## Exocyst complex component Sec8 (exoc4) in Danio rerio [Q5TYY2]

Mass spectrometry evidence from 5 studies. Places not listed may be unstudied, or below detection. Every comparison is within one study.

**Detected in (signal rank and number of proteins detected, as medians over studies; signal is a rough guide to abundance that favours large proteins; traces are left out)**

- sperm; no. 650 of 4700 (1 study)
- larval trunk; no. 1800 of 5700 (1 study)
- liver; no. 1900 of 5200 (1 study)
- atrium; no. 2100 of 5300 (1 study)
- ventricle; no. 2200 of 5000 (1 study)
- embryo; no. 2600 of 3800 (1 study)